# Dstn Destrin, Rattus norvegicus

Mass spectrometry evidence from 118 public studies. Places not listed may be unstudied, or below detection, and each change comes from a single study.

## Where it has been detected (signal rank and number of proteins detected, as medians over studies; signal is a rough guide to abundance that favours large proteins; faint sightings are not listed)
colon — no. 33 of 1800 (1 study)
lung — no. 75 of 5100 (3 studies, 72 to 95)
primitive heart tube — no. 92 of 7100 (1 study)
cultured neuronal cells — no. 110 of 6300 (1 study)
INS-1 cells — no. 100 of 5000 (1 study)
trigeminal ganglion — no. 100 of 4800 (1 study)
bone marrow mesenchymal stromal cells — no. 150 of 7300 (1 study)
PC12 cells — no. 120 of 3600 (3 studies, 84 to 130)
submandibular gland — no. 150 of 4700 (1 study)
prostate — no. 150 of 3900 (1 study)
INS-1E cells — no. 240 of 6300 (2 studies, 72 to 420)
heart primordium — no. 260 of 7200 (1 study)
cardiac fibroblasts — no. 170 of 2800 (1 study)
primary hepatocytes — no. 150 of 2200 (1 study)
spleen — no. 190 of 2600 (1 study)
cerebral cortex — no. 230 of 3900 (1 study)
thymus — no. 230 of 3800 (1 study)
ovary — no. 190 of 2400 (1 study)
cardiomyocytes — no. 230 of 3500 (4 studies, 130 to 270)
cerebellar white matter — no. 280 of 4900 (1 study)
testis — no. 230 of 3000 (4 studies, 180 to 280)
NR8383 cells — no. 260 of 3700 (2 studies, 240 to 280)
lateral septum — no. 260 of 3800 (1 study)
neurointermediate lobe of pituitary — no. 380 of 7400 (2 studies, 370 to 380)
spinal cord — no. 340 of 5500 (4 studies, 290 to 490)
cerebellum molecular layer — no. 340 of 5100 (1 study)
left atrium — no. 360 of 5600 (1 study)
C6 cells — no. 160 of 1100 (2 studies, 140 to 180)
bronchoalveolar lavage fluid — no. 110 of 470 (1 study)
neocortex — no. 290 of 3300 (1 study)
INS-1 832/13 cells — no. 300 of 3200 (1 study)
right atrium — no. 400 of 5700 (1 study)
kidney — no. 340 of 4000 (6 studies, 210 to 650)
cortical neurons — no. 320 of 3300 (2 studies, 260 to 380)
RCS cells — no. 360 of 3400 (1 study)
atrial cardiomyocytes — no. 420 of 4400 (1 study)
astrocytes — no. 310 of 2200 (2 studies, 150 to 460)
spinal dorsal horn — no. 280 of 1700 (1 study)
glomerulus — no. 550 of 6200 (1 study)
right ventricle — no. 390 of 3200 (2 studies, 300 to 490)
NR8383 macrophages — no. 260 of 1300 (1 study)
liver — no. 430 of 3300 (13 studies, middle half 400 to 560)
left ventricle — no. 560 of 5400 (1 study)
brain — no. 440 of 3000 (8 studies, middle half 340 to 640)
periodontal ligament — no. 110 of 190 (1 study)
kidney tubules — no. 640 of 5900 (1 study)
heart left ventricle — no. 480 of 3300 (5 studies, 240 to 620)
cochlea — no. 400 of 2000 (1 study)
medial amygdala — no. 610 of 4500 (1 study)
urine — no. 410 of 1900 (1 study)
medial prefrontal cortex — no. 630 of 4500 (1 study)
frontal cortex — no. 720 of 5800 (2 studies, 670 to 760)
hippocampus — no. 640 of 4400 (9 studies, middle half 400 to 730)
heart ventricle — no. 450 of 2100 (1 study)
nucleus accumbens — no. 760 of 5900 (2 studies)
skeletal muscle — no. 510 of 2600 (2 studies, 300 to 720)
oligodendrocyte precursor cells — no. 620 of 3400 (1 study)
saliva — no. 200 of 360 (1 study)
retina — no. 240 of 520 (2 studies, 210 to 280)
ependymal cells — no. 380 of 1100 (1 study)
heart — no. 520 of 2100 (14 studies, middle half 390 to 690)
liver microtissues — no. 350 of 880 (1 study)
cardiomyocyte-neuron co-culture — no. 600 of 2500 (1 study)
visual cortex — no. 640 of 1900 (1 study)
muscle — no. 600 of 1400 (1 study)
blood — no. 660 of 1400 (1 study)
Sertoli cells — no. 2300 of 4400 (1 study)
spermatocytes — no. 2700 of 4300 (1 study)
spermatids — no. 2800 of 4200 (1 study)

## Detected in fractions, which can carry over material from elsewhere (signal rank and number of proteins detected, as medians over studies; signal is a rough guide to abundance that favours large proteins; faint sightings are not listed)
INS-1E cells, cytoplasm — no. 44 of 6800 (1 study)
cultured neuronal cells, culture medium — no. 160 of 2900 (1 study)
PC12 cells, culture medium — no. 170 of 1600 (2 studies, 130 to 220)
NR8383 macrophages, culture medium — no. 140 of 540 (1 study)
NR8383 cells, culture medium — no. 130 of 450 (1 study)
INS-1E cells, nucleus — no. 600 of 9300 (1 study)
juxtamedullary renal cortex, depleted of abundant proteins — no. 320 of 1500 (1 study)
outer renal cortex, depleted of abundant proteins — no. 320 of 1500 (1 study)
cultured neurons, membranes — no. 440 of 2300 (1 study)
prefrontal cortex, cytosol — no. 330 of 1200 (2 studies)
hippocampus, synaptoneurosomes — no. 660 of 3800 (1 study)
striatum, membranes — no. 540 of 2400 (1 study)
frontal cortex, synaptosomes — no. 930 of 6700 (1 study)
INS-1E cells, membranes — no. 1600 of 9300 (1 study)
liver, microsomes — no. 1500 of 5400 (1 study)

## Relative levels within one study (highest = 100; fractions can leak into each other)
lung 100, spleen 56, kidney 53, liver 45, down to skeletal muscle 12
lung 100, kidney 58, testis 41, skeletal muscle 31
fractions of INS-1E cells: cytoplasm 100, whole 31, nucleus 9, membranes 2

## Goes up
myocardial infarction vs sham operation, 15 days after operation — heart tissue of rats — 1.9× (n=3)
15 days vs day of myocardial infarction, untreated — heart tissue of rats — 2× (n=3)

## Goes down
bile acid diet (1% w/w, 10 days) vs control diet — colonic epithelial cells isolated from male Wistar Munich rats — 1.4× (n=5)

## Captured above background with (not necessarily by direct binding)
Tent5a wild-type pull-down vs uninduced control pull-down — anti-HA pull-downs from rat INS-1E cells — quantified only in Tent5a WT (n=4)
catalytically inactive Tent5a M1 pull-down vs uninduced control pull-down — anti-HA pull-downs from rat INS-1E cells — quantified only in Tent5a M1 (n=4)

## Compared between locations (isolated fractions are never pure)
synaptic vesicle fraction vs synaptosome fraction — Rattus norvegicus brain — 5.4× lower (n=3)
cytoplasm vs total lysate — Rattus norvegicus INS-1E cells — 2.5× higher (n=3)
membrane fraction vs total lysate — Rattus norvegicus INS-1E cells — 24× lower (n=3)
nucleus vs total lysate — Rattus norvegicus INS-1E cells — 3.7× lower (n=3)
left atrium vs left ventricle — heart tissue of rats — 1.6× higher (n=3)
lung vs kidney — Rattus norvegicus — 1.6× higher (n=4)
skeletal muscle vs liver, both fresh frozen — Rattus norvegicus — 2.4× lower (n=4)
leg muscle vs kidney — Rattus norvegicus — 1.7× lower (n=4)

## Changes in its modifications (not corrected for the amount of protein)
S24 phosphorylation (Q7M0E3): DNP vs untreated — differentiated rat L6 myotubes — 3.3× higher (n=4)
S3 phosphorylation (Q7M0E3): hyperosmotic stress vs untreated — differentiated rat L6 myotubes — 2.4× lower (n=3)